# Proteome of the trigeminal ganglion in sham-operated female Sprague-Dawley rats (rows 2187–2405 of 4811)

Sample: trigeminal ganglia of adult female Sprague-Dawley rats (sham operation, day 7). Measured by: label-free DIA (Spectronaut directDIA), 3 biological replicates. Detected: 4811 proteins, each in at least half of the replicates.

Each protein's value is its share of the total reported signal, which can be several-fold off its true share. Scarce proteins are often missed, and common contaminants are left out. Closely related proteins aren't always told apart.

| rank | gene | name | share (ppm) |
| --- | --- | --- | --- |
| 2187 | A0A8I6AP51 |  | 49 |
| 2188 | A0A8I6A463 |  | 49 |
| 2189 | Osgep | tRNA N6-adenosine threonylcarbamoyltransferase | 49 |
| 2190 | Prkce | Protein kinase C | 49 |
| 2191 | Cfb | Complement factor B | 49 |
| 2192 | Fam114a2 | Family with sequence similarity 114, member A2 | 49 |
| 2193 | Naga | Alpha-N-acetylgalactosaminidase | 49 |
| 2194 | Clptm1 | CLPTM1 regulator of GABA type A receptor forward trafficking | 49 |
| 2195 | Sec23ip | SEC23-interacting protein | 49 |
| 2196 | Slc1a4 | Amino acid transporter | 49 |
| 2197 | Pdpk1 | 3-phosphoinositide-dependent protein kinase 1 | 49 |
| 2198 | Selenot | Thioredoxin reductase-like selenoprotein T | 49 |
| 2199 | Ctsa | Carboxypeptidase | 49 |
| 2200 | Hcn2 | Potassium/sodium hyperpolarization-activated cyclic nucleotide-gated channel 2 | 49 |
| 2201 | Csnk2b | Casein kinase II subunit beta | 49 |
| 2202 | Snrpd1 | Small nuclear ribonucleoprotein Sm D1 | 49 |
| 2203 | Col11a1 | Collagen alpha-1(XI) chain | 49 |
| 2204 | Suox | Sulfite oxidase, mitochondrial | 49 |
| 2205 | Pdxdc1 | Pyridoxal-dependent decarboxylase domain-containing protein 1 | 49 |
| 2206 | Ilk | Scaffold protein ILK | 49 |
| 2207 | Cplx1 | Complexin-1 | 48 |
| 2208 | Slc25a10 | Mitochondrial dicarboxylate carrier | 48 |
| 2209 | AABR07016623.1 | Large ribosomal subunit protein eL28 | 48 |
| 2210 | Dr1 | Protein Dr1 | 48 |
| 2211 | Rasa3 | Ras GTPase-activating protein 3 | 48 |
| 2212 | Kif1b | Kinesin-like protein KIF1B | 48 |
| 2213 | Ppfia3 | Liprin-alpha-3 | 48 |
| 2214 | Itpr2 | Inositol 1,4,5-trisphosphate receptor | 48 |
| 2215 | Gpm6b | Glycoprotein m6b | 48 |
| 2216 | H2az1 | Histone H2A.Z | 48 |
| 2217 | Vps25 | Vacuolar protein-sorting-associated protein 25 | 48 |
| 2218 | Cntnap2 | Contactin associated protein 2 | 48 |
| 2219 | Macroh2a2 | Core histone macro-H2A | 48 |
| 2220 | Far1 | Fatty acyl-CoA reductase 1 | 48 |
| 2221 | Ddx3y | RNA helicase | 48 |
| 2222 | Rabep1 | Rab GTPase-binding effector protein 1 | 48 |
| 2223 | Tsc22d4 | TSC22 domain family protein 4 | 48 |
| 2224 | Myo9a | Unconventional myosin-IXa | 48 |
| 2225 | B0BN19 |  | 48 |
| 2226 | Uap1l1 | UDP-N-acetylhexosamine pyrophosphorylase-like protein 1 | 48 |
| 2227 | Nrif1 | Neurotrophin receptor-interacting factor 1 | 48 |
| 2228 | Ccdc93 | Coiled-coil domain-containing protein 93 | 48 |
| 2229 | Plbd2 | Putative phospholipase B-like 2 | 48 |
| 2230 | Ankrd29 | Ankyrin repeat domain 29 | 48 |
| 2231 | Pip5k1c | Phosphatidylinositol 4-phosphate 5-kinase type-1 gamma | 48 |
| 2232 | G3bp1 | G3BP stress granule assembly factor 1 | 48 |
| 2233 | Agfg1 | Arf-GAP domain and FG repeat-containing protein 1 | 48 |
| 2234 | Ssrp1 | FACT complex subunit SSRP1 | 48 |
| 2235 | Uchl3 | Ubiquitin carboxyl-terminal hydrolase isozyme L3 | 48 |
| 2236 | Cpne1 | Copine-1 | 47 |
| 2237 | Saraf | Store-operated calcium entry-associated regulatory factor | 47 |
| 2238 | Cask | Calcium/calmodulin dependent serine protein kinase | 47 |
| 2239 | Gatm | Glycine amidinotransferase, mitochondrial | 47 |
| 2240 | Rgs6 | Regulator of G-protein signaling 6 | 47 |
| 2241 | Emc4 | ER membrane protein complex subunit 4 | 47 |
| 2242 | Nlrx1 | NLR family member X1 | 47 |
| 2243 | Safb | Scaffold attachment factor B1 | 47 |
| 2244 | Plscr3 | Phospholipid scramblase 3 | 47 |
| 2245 | Snrnp70 | U1 small nuclear ribonucleoprotein 70 kDa | 47 |
| 2246 | Rbbp9 | Serine hydrolase RBBP9 | 47 |
| 2247 | Sec14l2 | SEC14-like lipid binding 2 | 47 |
| 2248 | Hip1 | Huntingtin-interacting protein 1 | 47 |
| 2249 | Dgka | Diacylglycerol kinase alpha | 47 |
| 2250 | Ttl | Tubulin--tyrosine ligase | 47 |
| 2251 | Mms19 | MMS19 nucleotide excision repair protein | 47 |
| 2252 | Lgi2 | Leucine-rich repeat LGI family, member 2 | 47 |
| 2253 | Acot1 | Acyl-coenzyme A thioesterase 1 | 47 |
| 2254 | Ano10 | Anoctamin | 47 |
| 2255 | Plcb1 | 1-phosphatidylinositol 4,5-bisphosphate phosphodiesterase beta-1 | 47 |
| 2256 | Csnk2a1 | Casein kinase II subunit alpha | 47 |
| 2257 | Urod | Uroporphyrinogen decarboxylase | 47 |
| 2258 | Wdfy1 | WD repeat and FYVE domain-containing protein 1 | 47 |
| 2259 | Snap23 | Synaptosomal-associated protein 23 | 47 |
| 2260 | Tm9sf2 | Transmembrane 9 superfamily member 2 | 47 |
| 2261 | Ngly1 | Peptide-N(4)-(N-acetyl-beta-glucosaminyl)asparagine amidase | 47 |
| 2262 | Ppp1r1b | Protein phosphatase 1 regulatory subunit 1B | 47 |
| 2263 | Dlg4 | Disks large homolog 4 | 47 |
| 2264 | Ndufs6 | NADH dehydrogenase [ubiquinone] iron-sulfur protein 6, mitochondrial | 46 |
| 2265 | Spag9 | C-Jun-amino-terminal kinase-interacting protein 4 | 46 |
| 2266 | Htra2 | Serine protease HTRA2, mitochondrial | 46 |
| 2267 | Scd2 | Stearoyl-CoA desaturase 2 | 46 |
| 2268 | Mark1 | Serine/threonine-protein kinase MARK1 | 46 |
| 2269 | Ppm1f | Protein phosphatase 1F | 46 |
| 2270 | Tkfc | Triokinase/FMN cyclase | 46 |
| 2271 | Epn3 | Epsin-3 | 46 |
| 2272 | Nubp1 | Cytosolic Fe-S cluster assembly factor NUBP1 | 46 |
| 2273 | Txndc5 | protein disulfide-isomerase | 46 |
| 2274 | Cluh | Clustered mitochondria protein homolog | 46 |
| 2275 | Igbp1 | Immunoglobulin-binding protein 1 | 46 |
| 2276 | Gripap1 | GRIP1-associated protein 1 | 46 |
| 2277 | Efl1 | Elongation factor-like GTPase 1 | 46 |
| 2278 | Elp3 | Elongator complex protein 3 | 46 |
| 2279 | Tmx1 | Thioredoxin-related transmembrane protein 1 | 46 |
| 2280 | Uggt1 | UDP-glucose:glycoprotein glucosyltransferase 1 | 46 |
| 2281 | Nudt9 | ADP-ribose pyrophosphatase, mitochondrial | 46 |
| 2282 | Rabggtb | Geranylgeranyl transferase type-2 subunit beta | 46 |
| 2283 | Tnc | Tenascin | 46 |
| 2284 | App | Amyloid-beta precursor protein | 46 |
| 2285 | Ndufa5 | NADH dehydrogenase [ubiquinone] 1 alpha subcomplex subunit 5 | 45 |
| 2286 | Ccs | Copper chaperone for superoxide dismutase | 45 |
| 2287 | Q5U2Q3 | Ester hydrolase C11orf54 homolog | 45 |
| 2288 | Ubfd1 | Ubiquitin family domain containing 1 | 45 |
| 2289 | Psmd8 | 26S proteasome non-ATPase regulatory subunit 8 | 45 |
| 2290 | Emd | Emerin | 45 |
| 2291 | Cdc42bpb | Serine/threonine-protein kinase MRCK beta | 45 |
| 2292 | Armc10 | Armadillo repeat-containing protein 10 | 45 |
| 2293 | Sh3gl1 | Endophilin-A2 | 45 |
| 2294 | Fitm2 | Fat storage-inducing transmembrane protein 2 | 45 |
| 2295 | Sema4d | Semaphorin 4D | 45 |
| 2296 | Nagk | N-acetyl-D-glucosamine kinase | 45 |
| 2297 | Cr1l | Complement component receptor 1-like protein | 45 |
| 2298 | Abcb7 | Iron-sulfur clusters transporter ABCB7, mitochondrial | 45 |
| 2299 | Ccdc22 | Coiled-coil domain-containing protein 22 | 45 |
| 2300 | Smc3 | Structural maintenance of chromosomes protein | 45 |
| 2301 | Bdh2 | Dehydrogenase/reductase SDR family member 6 | 45 |
| 2302 | Snrpb/Snrpn | Small nuclear ribonucleoprotein-associated protein B | 45 |
| 2303 | Htt | Huntingtin | 45 |
| 2304 | Dhtkd1 | 2-oxoadipate dehydrogenase complex component E1 | 45 |
| 2305 | Abhd11 | sn-1-specific diacylglycerol lipase ABHD11 | 45 |
| 2306 | Camk2d | Calcium/calmodulin-dependent protein kinase type II subunit delta | 45 |
| 2307 | C4 | Complement C4 | 45 |
| 2308 | Srgap3 | SLIT-ROBO Rho GTPase activating protein 3 | 45 |
| 2309 | Wdr7 | WD repeat-containing protein 7 | 45 |
| 2310 | Wdfy3 | WD repeat and FYVE domain-containing protein 3 | 45 |
| 2311 | Ncln | BOS complex subunit NCLN | 45 |
| 2312 | Prkcb | Protein kinase C beta type | 45 |
| 2313 | Epb41 | Protein 4.1 | 45 |
| 2314 | Coro1c | Coronin | 45 |
| 2315 | Agpat1 | 1-acyl-sn-glycerol-3-phosphate acyltransferase | 45 |
| 2316 | Zdhhc17 | Palmitoyltransferase ZDHHC17 | 45 |
| 2317 | A0A8I5ZZ90 |  | 45 |
| 2318 | Ankrd13d | Ankyrin repeat domain 13D | 44 |
| 2319 | F1M6V8 |  | 44 |
| 2320 | Mtor | Serine/threonine-protein kinase mTOR | 44 |
| 2321 | Emc3 | ER membrane protein complex subunit 3 | 44 |
| 2322 | Gcn1 | Stalled ribosome sensor GCN1 | 44 |
| 2323 | Chmp2a | Charged multivesicular body protein 2A | 44 |
| 2324 | Copg2 | Coatomer subunit gamma | 44 |
| 2325 | Plekhd1 | Pleckstrin homology domain-containing family D member 1 | 44 |
| 2326 | Kyat3 | Kynurenine--oxoglutarate transaminase 3 | 44 |
| 2327 | Farsa | Phenylalanine--tRNA ligase alpha subunit | 44 |
| 2328 | Sorbs2 | Sorbin and SH3 domain-containing protein 2 | 44 |
| 2329 | Dhx15 | RNA helicase | 44 |
| 2330 | Slc4a1 | Band 3 anion transport protein | 44 |
| 2331 | Iqgap2 | IQ motif containing GTPase activating protein 2 | 44 |
| 2332 | Rpl26 | Large ribosomal subunit protein uL24 | 44 |
| 2333 | Bub3 | BUB3 mitotic checkpoint protein | 44 |
| 2334 | Ppp1r12a | Protein phosphatase 1 regulatory subunit 12A | 44 |
| 2335 | Hopx | Homeodomain-only protein | 44 |
| 2336 | Nfs1 | Cysteine desulfurase | 44 |
| 2337 | Usp47 | Ubiquitin carboxyl-terminal hydrolase 47 | 44 |
| 2338 | Asl | Argininosuccinate lyase | 44 |
| 2339 | Anpep | Aminopeptidase N | 43 |
| 2340 | Agrn | Agrin | 43 |
| 2341 | Hcfc1 | Host cell factor 1 | 43 |
| 2342 | Stx2 | Syntaxin-2 | 43 |
| 2343 | Caprin1 | Caprin-1 | 43 |
| 2344 | A0A8I6AB19 |  | 43 |
| 2345 | Mavs | Mitochondrial antiviral-signaling protein | 43 |
| 2346 | Klc4 | Kinesin light chain 4 | 43 |
| 2347 | Pelo | Protein pelota homolog | 43 |
| 2348 | Diras2 | DIRAS family GTPase 2 | 43 |
| 2349 | Hspa12b | Heat shock protein family A (Hsp70) member 12B | 43 |
| 2350 | Rnf141 | RING finger protein 141 | 43 |
| 2351 | Pitpnb | Phosphatidylinositol transfer protein beta isoform | 43 |
| 2352 | A0A8I6AIY8 |  | 43 |
| 2353 | Scarb2 | Lysosome membrane protein 2 | 43 |
| 2354 | Dnajc3 | DnaJ homolog subfamily C member 3 | 43 |
| 2355 | Mylk | Myosin light chain kinase, smooth muscle | 43 |
| 2356 | Lrrc40 | Leucine rich repeat containing 40 | 43 |
| 2357 | Gmppa | Mannose-1-phosphate guanylyltransferase regulatory subunit alpha | 43 |
| 2358 | Inpp1 | Inositol polyphosphate 1-phosphatase | 43 |
| 2359 | Mapkapk2 | non-specific serine/threonine protein kinase | 43 |
| 2360 | Sephs1 | Selenide, water dikinase 1 | 43 |
| 2361 | Ghitm | Growth hormone-inducible transmembrane protein | 43 |
| 2362 | Sec61a1 | Protein transport protein Sec61 subunit alpha isoform 1 | 42 |
| 2363 | Psmb3 | Proteasome subunit beta type-3 | 42 |
| 2364 | Eif2a | Eukaryotic translation initiation factor 2A | 42 |
| 2365 | D4A746 |  | 42 |
| 2366 | Serpina6 | Corticosteroid-binding globulin | 42 |
| 2367 | Mtmr6 | Phosphatidylinositol-3,5-bisphosphate 3-phosphatase MTMR6 | 42 |
| 2368 | Syn2 | Synapsin-2 | 42 |
| 2369 | Arl6ip5 | PRA1 family protein 3 | 42 |
| 2370 | G3V985 |  | 42 |
| 2371 | Adprh | ADP-ribosylhydrolase ARH1 | 42 |
| 2372 | Skic8 | Superkiller complex protein 8 | 42 |
| 2373 | Lsm14a | LSM14A mRNA processing body assembly factor | 42 |
| 2374 | Fkbp9 | Peptidyl-prolyl cis-trans isomerase FKBP9 | 42 |
| 2375 | Nrcam | Neuronal cell adhesion molecule | 42 |
| 2376 | Washc2c | WASH complex subunit 2C | 42 |
| 2377 | D3ZZM9 |  | 42 |
| 2378 | Rcc1 | Regulator of chromosome condensation 1 | 42 |
| 2379 | Lrrc8a | Volume-regulated anion channel subunit LRRC8A | 42 |
| 2380 | Adprs | ADP-ribosylhydrolase ARH3 | 42 |
| 2381 | Acox1 | Peroxisomal acyl-coenzyme A oxidase 1 | 42 |
| 2382 | Aifm1 | Apoptosis-inducing factor 1, mitochondrial | 42 |
| 2383 | Ccdc124 | Coiled-coil domain containing 124 | 42 |
| 2384 | Nudt16 | U8 snoRNA-decapping enzyme | 42 |
| 2385 | Tbc1d15 | TBC1 domain family, member 15 | 42 |
| 2386 | Npm1 | Nucleophosmin | 42 |
| 2387 | Sec61a2 | SEC61 translocon subunit alpha 2 | 42 |
| 2388 | Tmem120a | Transmembrane protein 120A | 42 |
| 2389 | Adrm1 | Proteasomal ubiquitin receptor ADRM1 | 42 |
| 2390 | Pitpnm1 | Membrane-associated phosphatidylinositol transfer protein 1 | 42 |
| 2391 | Hdac2 | Histone deacetylase 2 | 42 |
| 2392 | Akt1 | RAC-alpha serine/threonine-protein kinase | 42 |
| 2393 | Mob4 | MOB-like protein phocein | 42 |
| 2394 | Src | Proto-oncogene tyrosine-protein kinase Src | 42 |
| 2395 | Vps28 | Vacuolar protein sorting-associated protein 28 homolog | 42 |
| 2396 | Dguok | Deoxyguanosine kinase | 42 |
| 2397 | Tprg1l | Tumor protein p63-regulated gene 1-like protein | 41 |
| 2398 | Pdzd8 | PDZ domain-containing protein 8 | 41 |
| 2399 | Xpo1 | Exportin-1 | 41 |
| 2400 | Dffa | DNA fragmentation factor subunit alpha | 41 |
| 2401 | Hnrnpll | Heterogeneous nuclear ribonucleoprotein L-like | 41 |
| 2402 | Dusp23 | Dual specificity protein phosphatase 23 | 41 |
| 2403 | A0A8J8YNE4 |  | 41 |
| 2404 | Tsr2 | Pre-rRNA-processing protein TSR2 homolog | 41 |
| 2405 | Xpo7 | Exportin 7 | 41 |